**Gallus gallus HERC1 – HECT and RLD domain containing E3 ubiquitin protein ligase family member 1 [E1C4H7]**

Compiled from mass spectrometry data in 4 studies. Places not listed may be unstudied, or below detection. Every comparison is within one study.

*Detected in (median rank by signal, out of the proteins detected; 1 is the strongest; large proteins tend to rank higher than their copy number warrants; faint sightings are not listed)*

* DT40 cells  #2600 of 5100 (2 studies, 2500 to 2700)
* brain  #3100 of 6300 (1 study)
* bursa of Fabricius (Gallus gallus with Reticuloendotheliosis virus)  #3300 of 5600 (1 study)